Probable Fe(2+)-trafficking protein (BP2336) in Bordetella pertussis

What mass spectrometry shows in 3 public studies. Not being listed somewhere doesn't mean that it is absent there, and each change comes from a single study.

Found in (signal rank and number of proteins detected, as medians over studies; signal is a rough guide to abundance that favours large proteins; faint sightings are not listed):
cultured cells — #340 of 1400 (3 studies, 100 to 500)

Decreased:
Bordetella pertussis Tohama I cultured in Steiner-Scholte medium; iron-depleted vs iron-replete medium, wild type: 1.8x (n=4)
Bordetella pertussis Tohama I cultured in Steiner-Scholte medium; iron-depleted vs iron-replete medium, hfq mutant: 2.5x (n=4)